A0A068F143 Glutathione peroxidase, Sus scrofa

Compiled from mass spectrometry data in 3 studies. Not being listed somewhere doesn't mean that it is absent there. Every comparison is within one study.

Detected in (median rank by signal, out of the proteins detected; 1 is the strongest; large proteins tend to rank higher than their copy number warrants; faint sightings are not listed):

- oocytes | #740 of 1700 (1 study)
- pituitary gland | #3700 of 6400 (1 study)

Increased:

- backfat of Ningxiang barrow pigs; 240 days vs 60 days of age: 1.5× (n=3)
- backfat of Ningxiang barrow pigs; 360 days vs 60 days of age: 1.6× (n=3)